Proteome of male (ZZ) chicken embryonic fibroblasts [1-328 of 2301]

Primary embryonic fibroblasts were isolated from male chicken embryos, which carry two Z chromosomes. The embryos came from reciprocal crosses between red junglefowl and White Leghorn. The cells were profiled by whole-cell proteomics as part of a study of how birds balance Z-linked gene dosage between ZZ males and ZW females.

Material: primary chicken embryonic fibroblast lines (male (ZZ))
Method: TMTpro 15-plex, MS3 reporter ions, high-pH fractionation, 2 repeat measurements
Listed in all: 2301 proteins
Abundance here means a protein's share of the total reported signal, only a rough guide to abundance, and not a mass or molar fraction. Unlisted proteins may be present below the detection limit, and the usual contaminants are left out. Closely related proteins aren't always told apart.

1. MYH9, submitted name: Myosin, heavy chain 9, non-muscle  2.5%
2. ACTB, submitted name: Actin, beta  2.3%
3. Q90WF1, submitted name: Filamin  1.8%
4. VIM, submitted name: Vimentin  1.7%
5. FLNB, submitted name: Filamin B  1.6%
6. ENO1, phosphopyruvate hydratase  1.1%
7. HSPA5, Endoplasmic reticulum chaperone BiP  1.1%
8. A0A8V0YFA7, submitted name: Cytoskeleton associated protein 4  1.1%
9. MYH10, submitted name: Myosin, heavy chain 10, non-muscle  0.85%
10. VCL, Vinculin  0.84%
11. TPM1, submitted name: Tropomyosin 1  0.82%
12. P4HB, Protein disulfide-isomerase  0.82%
13. SERPINH1, Serpin H1  0.8%
14. HSP90AA1, submitted name: Heat shock protein 90 alpha family class A member 1  0.72%
15. ANXA2, Annexin A2  0.71%
16. RCJMB04_10b5, Elongation factor 1-alpha  0.7%
17. ACTN4, submitted name: Actinin, alpha 4  0.66%
18. TUBA4AL, Tubulin alpha chain  0.65%
19. GAPDH, Glyceraldehyde-3-phosphate dehydrogenase  0.64%
20. COL1A1, submitted name: Collagen type I alpha 1 chain  0.62%
21. ANXA5, Annexin A5  0.62%
22. HSP90B1, submitted name: Heat shock protein 90 beta family member 1  0.59%
23. ALDOC, Fructose-bisphosphate aldolase  0.56%
24. PDIA3, Protein disulfide-isomerase A3  0.54%
25. TLN1, submitted name: Talin 1  0.53%
26. FN1, Fibronectin  0.53%
27. LOC107050955, Desmoplakin spectrin-like domain-containing protein  0.51%
28. DYNC1H1, submitted name: Dynein cytoplasmic 1 heavy chain 1  0.5%
29. HSP70, submitted name: Heat shock protein 70  0.48%
30. ACTN1, Alpha-actinin-1  0.48%
31. RRBP1, submitted name: Ribosome binding protein 1  0.45%
32. ANXA6, Annexin  0.45%
33. A0A8V1AFT8, Dolichyl-diphosphooligosaccharide--protein glycosyltransferase subunit 1  0.41%
34. PDIA4, Protein disulfide-isomerase A4  0.4%
35. COL12A1, submitted name: Collagen type XII alpha 1 chain  0.4%
36. ACTA2, submitted name: Actin, alpha 2, smooth muscle, aorta  0.39%
37. LMNA, Lamin-A  0.39%
38. COL1A2, submitted name: Collagen type I alpha 2 chain  0.37%
39. CCT8, T-complex protein 1 subunit theta  0.36%
40. HDLBP, submitted name: High density lipoprotein binding protein  0.36%
41. YWHAQ, 14-3-3 protein theta  0.36%
42. KTN1, Kinectin  0.35%
43. MSN, submitted name: Moesin  0.35%
44. ANXA1, Annexin  0.35%
45. RPL7A, 60S ribosomal protein L7a  0.34%
46. CLTC, Clathrin heavy chain  0.33%
47. HSPA8, submitted name: Heat shock 70kDa protein 8  0.31%
48. COL2A1, submitted name: Alpha 1 type IIA collagen  0.31%
49. EEF2, submitted name: Eukaryotic translation elongation factor 2  0.3%
50. GPI, Glucose-6-phosphate isomerase  0.3%
51. TGM2, Protein-glutamine gamma-glutamyltransferase 2  0.29%
52. H4-I, Histone H4  0.29%
53. RPS3, DNA-(apurinic or apyrimidinic site) lyase  0.29%
54. NCL, Nucleolin  0.29%
55. RCJMB04_30j1, Plastin-3  0.29%
56. MYL6, submitted name: Myosin, light chain 6, alkali, smooth muscle and non-muscle  0.29%
57. YWHAE, 14-3-3 protein epsilon  0.28%
58. P09244, Tubulin beta-7 chain  0.28%
59. O57535, Nucleoside diphosphate kinase  0.25%
60. HSPD1, 60 kDa heat shock protein, mitochondrial  0.25%
61. LMNB2, submitted name: Lamin B2  0.25%
62. akr, submitted name: Aldo-keto reductase  0.25%
63. WDR1, submitted name: WD repeat domain 1  0.25%
64. CALD1, submitted name: Caldesmon 1  0.25%
65. TPI1, Triosephosphate isomerase  0.24%
66. LGALS1A, Galectin  0.24%
67. RPLP2, 60S acidic ribosomal protein P2  0.24%
68. COL6A3, submitted name: Collagen type VI alpha 3 chain  0.24%
69. EPRS, submitted name: Glutamyl-prolyl-tRNA synthetase  0.23%
70. TAGLN, Transgelin  0.23%
71. D0EKR3, Peptidyl-prolyl cis-trans isomerase  0.23%
72. ACLY, ATP-citrate synthase  0.23%
73. Q90XD9, Staphylococcal nuclease domain-containing protein 1  0.23%
74. SLMAP, submitted name: Sarcolemma associated protein  0.22%
75. RPS8, 40S ribosomal protein S8  0.22%
76. FSCN1, Fascin  0.22%
77. RPL7, submitted name: Ribosomal protein L7  0.21%
78. NPM1, Nucleophosmin  0.21%
79. IQGAP3, submitted name: IQ motif containing GTPase activating protein 1  0.21%
80. ATP1A1, Sodium/potassium-transporting ATPase subunit alpha  0.21%
81. Q8UWG7, 60S ribosomal protein L6  0.2%
82. PDLIM5, submitted name: PDZ and LIM domain 5  0.2%
83. ITGB1, Integrin beta  0.2%
84. BASP1, Brain acid soluble protein 1 homolog  0.2%
85. YWHAZ, 14-3-3 protein zeta  0.2%
86. PRDX1, submitted name: Peroxiredoxin 1  0.2%
87. HSPA9, Stress-70 protein, mitochondrial  0.2%
88. TKTL1, submitted name: Transketolase  0.19%
89. RAB1B, submitted name: RAB1B, member RAS onco family  0.19%
90. VDAC2, submitted name: Voltage dependent anion channel 2  0.19%
91. RPS3A, 40S ribosomal protein S3a  0.19%
92. PFKP, ATP-dependent 6-phosphofructokinase  0.19%
93. SUMF2, submitted name: Chaperonin containing TCP1 subunit 6A  0.19%
94. RPS10, submitted name: Ribosomal protein S10  0.18%
95. MAP4, Microtubule-associated protein  0.18%
96. ALDH18A1, Delta-1-pyrroline-5-carboxylate synthase  0.18%
97. GSN, Gelsolin  0.18%
98. MARCKS, Myristoylated alanine-rich C-kinase substrate  0.18%
99. CFL2, Cofilin-2  0.18%
100. LOC107050717, submitted name: Calumenin  0.17%
101. CAP1, Adenylyl cyclase-associated protein  0.17%
102. tcp-1, T-complex protein 1 subunit delta  0.17%
103. COPA, Coatomer subunit alpha  0.17%
104. FKBP9, peptidylprolyl isomerase  0.17%
105. P4HA1, procollagen-proline 4-dioxygenase  0.17%
106. CCT5, T-complex protein 1 subunit epsilon  0.17%
107. VCP, Transitional endoplasmic reticulum ATPase  0.17%
108. CCT7, T-complex protein 1 subunit eta  0.17%
109. RPL10A, Ribosomal protein  0.16%
110. COPB2, Coatomer subunit beta'  0.16%
111. P4HA2, procollagen-proline 4-dioxygenase  0.16%
112. HSP90AB1, submitted name: Heat shock protein 90 alpha family class B member 1  0.16%
113. TPM2, submitted name: Tropomyosin 2  0.16%
114. AARS1, Alanine--tRNA ligase  0.16%
115. HNRNPH3, submitted name: Heteroous nuclear ribonucleoprotein H3  0.16%
116. CRMP2A, submitted name: Collapsin response mediator protein-2A  0.16%
117. ALDOA, Fructose-bisphosphate aldolase  0.16%
118. FKBP10, peptidylprolyl isomerase  0.16%
119. MXRA7, Matrix-remodeling-associated protein 7  0.15%
120. CCT2, T-complex protein 1 subunit beta  0.15%
121. KIF5B, Kinesin-like protein  0.15%
122. RPL23A, submitted name: Ribosomal protein L23a  0.15%
123. TPM3, submitted name: Tropomyosin 3  0.15%
124. HNRNPK, Heterogeneous nuclear ribonucleoprotein K  0.15%
125. STRAP, Serine-threonine kinase receptor-associated protein  0.15%
126. SEC31A, submitted name: SEC31 homolog A, COPII coat complex component  0.15%
127. LDHA, L-lactate dehydrogenase  0.15%
128. SPTAN1, submitted name: Spectrin alpha, non-erythrocytic 1  0.15%
129. CNN3, Calponin  0.15%
130. CSPG4, submitted name: Chondroitin sulfate proteoglycan 4  0.14%
131. HK1, hexokinase  0.14%
132. HNRNPU, submitted name: Heterogeneous nuclear ribonucleoprotein U  0.14%
133. RCJMB04_9m1, Lysine--tRNA ligase  0.14%
134. TCP1, T-complex protein 1 subunit alpha  0.14%
135. ESYT2, submitted name: Extended synaptotagmin 2  0.14%
136. PSMD11, submitted name: Proteasome 26S subunit, non-ATPase 11  0.14%
137. PRDX4, submitted name: Peroxiredoxin 4  0.14%
138. TXNDC5, protein disulfide-isomerase  0.14%
139. RCJMB04_14e22, Large ribosomal subunit protein uL3  0.14%
140. STIP1, submitted name: Stress induced phosphoprotein 1  0.14%
141. MDH2, Malate dehydrogenase  0.14%
142. TUBA5, Tubulin alpha chain  0.14%
143. RPL18A, 60S ribosomal protein L18a  0.13%
144. RNH1, Ribonuclease inhibitor  0.13%
145. EIF3A, Eukaryotic translation initiation factor 3 subunit A  0.13%
146. RPL23, 60S ribosomal protein L23  0.13%
147. SEPTIN7, Septin-7  0.13%
148. UGDH, UDP-glucose 6-dehydrogenase  0.13%
149. LMO7, submitted name: LIM domain 7  0.13%
150. COPB1, Coatomer subunit beta  0.13%
151. HIST1H2B5, Histone H2B  0.13%
152. CALM1, submitted name: Calmodulin 1 (phosphorylase kinase, delta)  0.13%
153. CCT3, T-complex protein 1 subunit gamma  0.13%
154. TPM4, submitted name: Tropomyosin 4  0.13%
155. PAPSS1, submitted name: 3'-phosphoadenosine 5'-phosphosulfate synthase 1  0.13%
156. RPL12, 60S ribosomal protein L12  0.13%
157. PLOD2, procollagen-lysine 5-dioxygenase  0.13%
158. PDIA6, Protein disulfide-isomerase A6  0.13%
159. RPS7, 40S ribosomal protein S7  0.13%
160. GLG1, Golgi apparatus protein 1  0.13%
161. RPS2, 40S ribosomal protein S2  0.13%
162. NAP1L4, submitted name: Nucleosome assembly protein 1 like 4  0.12%
163. COPG1, Coatomer subunit gamma  0.12%
164. PTMA, submitted name: Uncharacterized protein  0.12%
165. UGP2, UTP--glucose-1-phosphate uridylyltransferase  0.12%
166. TAGLN2, Transgelin  0.12%
167. RPS23, 40S ribosomal protein S23  0.12%
168. Q90WF0, submitted name: CgABP260  0.12%
169. MACF1, submitted name: Microtubule actin crosslinking factor 1  0.12%
170. HNRNPA2B1, submitted name: Heteroous nuclear ribonucleoprotein A2/B1  0.12%
171. PA2G4, submitted name: Proliferation-associated 2G4  0.12%
172. SSR1, Translocon-associated protein subunit alpha  0.12%
173. AP2B1, AP complex subunit beta  0.12%
174. GDI1, Rab GDP dissociation inhibitor  0.11%
175. SLC25A6, ADP/ATP translocase  0.11%
176. FASN, Fatty acid synthase  0.11%
177. ASPH, submitted name: Aspartate beta-hydroxylase  0.11%
178. DSTN, submitted name: Destrin, actin depolymerizing factor  0.11%
179. CAV1, Caveolin  0.11%
180. Q6EE32, submitted name: Calreticulin  0.11%
181. LRP1, Low-density lipoprotein receptor-related protein 1  0.11%
182. UGGT1, submitted name: UDP-glucose glycoprotein glucosyltransferase 1  0.11%
183. CSRP1, submitted name: Cysteine and glycine rich protein 1  0.11%
184. FERMT2, submitted name: FERM domain containing kindlin 2  0.11%
185. GOT2, Aspartate aminotransferase  0.11%
186. MYOF, submitted name: Myoferlin  0.11%
187. PDCD6IP, submitted name: Programmed cell death 6 interacting protein  0.11%
188. LIMA1, submitted name: LIM domain and actin binding 1  0.11%
189. COL5A1, submitted name: Collagen type V alpha 1 chain  0.11%
190. PGAM1, Phosphoglycerate mutase 1  0.11%
191. PABPC1, Polyadenylate-binding protein  0.11%
192. ATP2A2, Calcium-transporting ATPase  0.11%
193. PGD, 6-phosphogluconate dehydrogenase, decarboxylating  0.11%
194. RPS4Y1, submitted name: Ribosomal protein S4, Y-linked 1  0.1%
195. BSG, Basigin  0.1%
196. RPL4, submitted name: Ribosomal protein L4  0.1%
197. RPL5, Large ribosomal subunit protein uL18  0.1%
198. A0A8V1A7Z6, submitted name: Hypoxia up-regulated 1  0.1%
199. SEC22B, Vesicle-trafficking protein SEC22b  0.1%
200. RTN4, Reticulon  0.1%
201. LSP1P1, submitted name: Lymphocyte-specific protein 1 pseudo 1  0.1%
202. ERP29, submitted name: Endoplasmic reticulum protein 29  0.1%
203. RAB11B, submitted name: RAB11B, member RAS onco family  0.1%
204. ATP5B, ATP synthase subunit beta  0.1%
205. TXN, Thioredoxin  0.1%
206. RCJMB04_34b10, Glycine--tRNA ligase  0.1%
207. TUBB4B, Tubulin beta chain  0.1%
208. NUDC, Nuclear migration protein nudC  0.1%
209. MATR3, submitted name: Matrin 3  0.1%
210. CDC42, Cell division control protein 42 homolog  0.1%
211. YBX1, submitted name: Y-box binding protein 1  0.099%
212. O57580, submitted name: High molecular mass nuclear antigen  0.099%
213. NPEPPS, Aminopeptidase  0.099%
214. RCJMB04_4k14, threonine--tRNA ligase  0.099%
215. HIST1H101, submitted name: Histone cluster 1, H1.01 (similar to human histone cluster 1, class H1s)  0.099%
216. MYO1C, submitted name: Myosin IC  0.098%
217. PSMD2, 26S proteasome non-ATPase regulatory subunit 2  0.098%
218. CTTN, submitted name: Cortactin  0.098%
219. IDH1, Isocitrate dehydrogenase  0.098%
220. CAST, Calpastatin  0.098%
221. CNPY2, DUF3456 domain-containing protein  0.097%
222. EIF5A2, Eukaryotic translation initiation factor 5A-2  0.097%
223. TMED10, submitted name: Transmembrane p24 trafficking protein 10  0.097%
224. H3-I, Histone H3.2  0.097%
225. RPL36A, submitted name: Ribosomal protein L36a like  0.096%
226. F1NKG5, dimethylargininase  0.095%
227. PSMC6, submitted name: Proteasome 26S subunit, ATPase 6  0.094%
228. RCJMB04_8d24, Uncharacterized protein  0.094%
229. RPL24, submitted name: Ribosomal protein L24  0.093%
230. P3H1, Prolyl 3-hydroxylase 1  0.092%
231. EIF3H, Eukaryotic translation initiation factor 3 subunit H  0.091%
232. FAM129B, submitted name: Niban apoptosis regulator 2  0.091%
233. EIF4A2, ATP-dependent RNA helicase  0.091%
234. PLOD1, Procollagen-lysine,2-oxoglutarate 5-dioxygenase 1  0.09%
235. NNT, proton-translocating NAD(P)(+) transhydrogenase  0.09%
236. NUCB2, submitted name: Nucleobindin 2  0.09%
237. FKBP4, peptidylprolyl isomerase  0.089%
238. RPS27, 40S ribosomal protein S27  0.088%
239. CDH13, submitted name: Cadherin 13  0.088%
240. RCJMB04_2d15, Calnexin  0.088%
241. PALLD, submitted name: Palladin, cytoskeletal associated protein  0.087%
242. MAP1B, submitted name: Microtubule associated protein 1B  0.087%
243. IARS, isoleucine--tRNA ligase  0.087%
244. LOC776067, submitted name: RAN binding protein 2  0.087%
245. KHSRP, Far upstream element-binding protein 2  0.087%
246. PHGDH, D-3-phosphoglycerate dehydrogenase  0.086%
247. GLUD2, glutamate dehydrogenase  0.086%
248. HMGCS1, Hydroxymethylglutaryl-CoA synthase  0.086%
249. THBS1, submitted name: Thrombospondin 1  0.085%
250. HNRNPH1, submitted name: Heteroous nuclear ribonucleoprotein H1  0.085%
251. PSMB5, Proteasome subunit beta type-5  0.085%
252. URP, submitted name: Nuclear calmodulin-binding protein  0.084%
253. RPL19, Ribosomal protein L19  0.084%
254. GCN1, submitted name: GCN1 activator of EIF2AK4  0.083%
255. PDLIM1, submitted name: PDZ and LIM domain 1  0.083%
256. NACA, submitted name: Nascent polypeptide-associated complex alpha subunit  0.083%
257. A0A1D5PL70, submitted name: Melanoma cell adhesion molecule  0.083%
258. TPR, Nucleoprotein TPR  0.083%
259. SPTBN1, Spectrin beta chain  0.083%
260. PSMD3, submitted name: Proteasome 26S subunit, non-ATPase 3  0.081%
261. RPS20, 40S ribosomal protein S20  0.081%
262. TUBA1A, Tubulin alpha-1A chain  0.081%
263. A0A8V0X8H8, submitted name: Eukaryotic translation elongation factor 1 gamma  0.081%
264. ARF4, ADP-ribosylation factor  0.08%
265. PRKCDBP, CAVN2 protein  0.08%
266. PAPSS2, submitted name: 3'-phosphoadenosine 5'-phosphosulfate synthase 2  0.08%
267. HSPB1, Heat shock protein beta-1  0.079%
268. RCJMB04_8c13, Protein SET  0.079%
269. IDH2, Isocitrate dehydrogenase  0.079%
270. CORO1C, Coronin  0.079%
271. HNRNPDL, Heterogeneous nuclear ribonucleoprotein D-like  0.078%
272. A4GALT, cytochrome-b5 reductase  0.078%
273. GFPT1, glutamine--fructose-6-phosphate transaminase (isomerizing)  0.077%
274. EEF1B2, Elongation factor 1-beta  0.077%
275. RACK1, submitted name: Receptor for activated C kinase 1  0.077%
276. IMMT, MICOS complex subunit MIC60  0.077%
277. MIA3, submitted name: MIA family member 3, ER export factor  0.077%
278. SYNCRIP, submitted name: Synaptotagmin binding cytoplasmic RNA interacting protein  0.077%
279. P09203, Tubulin beta-1 chain  0.076%
280. S100A6, Protein S100-A6  0.076%
281. HPGDS, submitted name: Hematopoietic prostaglandin D synthase  0.076%
282. LOC107049046, 60S ribosomal protein L17  0.076%
283. MTDH, submitted name: Metadherin  0.076%
284. PARK7, protein deglycase  0.076%
285. DARS, Aspartate--tRNA ligase, cytoplasmic  0.076%
286. KPNB1, submitted name: Karyopherin subunit beta 1  0.076%
287. A0A8V0ZS95, Peptidyl-prolyl cis-trans isomerase  0.075%
288. CSRP2, submitted name: Cysteine and glycine rich protein 2  0.075%
289. COX4I1, Cytochrome c oxidase subunit 4  0.074%
290. USP5, Ubiquitin carboxyl-terminal hydrolase  0.074%
291. RAB6A, submitted name: RAB6A, member RAS onco family  0.074%
292. SNRNP200, Activating signal cointegrator 1 complex subunit 3  0.074%
293. PCBP2, submitted name: Poly(rC) binding protein 2  0.074%
294. REEP5, Receptor expression-enhancing protein  0.074%
295. PEBP1, submitted name: Phosphatidylethanolamine binding protein 1  0.072%
296. A0A8V0ZSH6, submitted name: Solute carrier family 16 member 1  0.071%
297. RPSA, Small ribosomal subunit protein uS2  0.07%
298. SPARC, SPARC  0.07%
299. RBBP4, submitted name: RB binding protein 4, chromatin remodeling factor  0.07%
300. STT3A, dolichyl-diphosphooligosaccharide--protein glycotransferase  0.07%
301. AP2M1, AP-2 complex subunit mu  0.07%
302. PLCD1, Phosphoinositide phospholipase C  0.07%
303. RAD23A, UV excision repair protein RAD23  0.07%
304. NOP58, submitted name: NOP58 ribonucleoprotein  0.07%
305. cRPS11, 40S ribosomal protein S11  0.07%
306. DDOST, Dolichyl-diphosphooligosaccharide--protein glycosyltransferase 48 kDa subunit  0.069%
307. EIF5B, Eukaryotic translation initiation factor 5B  0.069%
308. FARSB, Phenylalanine--tRNA ligase beta subunit  0.069%
309. RCN1, submitted name: Reticulocalbin 1  0.069%
310. TPT1, submitted name: Tumor protein, translationally-controlled 1  0.068%
311. ERP44, submitted name: Endoplasmic reticulum protein 44  0.068%
312. RCJMB04_12i19, S-(hydroxymethyl)glutathione dehydrogenase  0.068%
313. PSMD1, 26S proteasome non-ATPase regulatory subunit 1  0.068%
314. RPLP0, submitted name: Ribosomal protein lateral stalk subunit P0  0.068%
315. RPN2, Dolichyl-diphosphooligosaccharide--protein glycosyltransferase subunit 2  0.068%
316. EIF3B, Eukaryotic translation initiation factor 3 subunit B  0.068%
317. ACAA2, submitted name: Acetyl-CoA acyltransferase 2  0.067%
318. A0A8V0YLZ9, Histone H2A  0.067%
319. ASNS, Asparagine synthetase [glutamine-hydrolyzing]  0.067%
320. SCIN, submitted name: Scinderin  0.067%
321. RCJMB04_2i9, Nop domain-containing protein  0.067%
322. SFPQ, submitted name: Splicing factor proline and glutamine rich  0.067%
323. HSPA4L, submitted name: Heat shock protein family A (Hsp70) member 4 like  0.066%
324. RPL10, Large ribosomal subunit protein uL16  0.066%
325. RANBP1, submitted name: RAN binding protein 1  0.065%
326. DYNC1LI1, Cytoplasmic dynein 1 light intermediate chain 1  0.065%
327. COL6A1, submitted name: Collagen type VI alpha 1 chain  0.065%
328. RCJMB04_10g10, 14-3-3 domain-containing protein  0.065%

The most abundant proteins are cytoskeletal: non-muscle myosin IIA, beta-actin, filamins and vimentin. They are joined by ER chaperones and collagen-processing factors such as BiP, protein disulfide-isomerase, the collagen chaperone serpin H1 and type I collagen chains, as expected for matrix-secreting fibroblasts. Smooth-muscle alpha-actin also ranks high, a common trait of fibroblasts grown in culture. Values are each protein's share of the total measured intensity, not absolute amounts.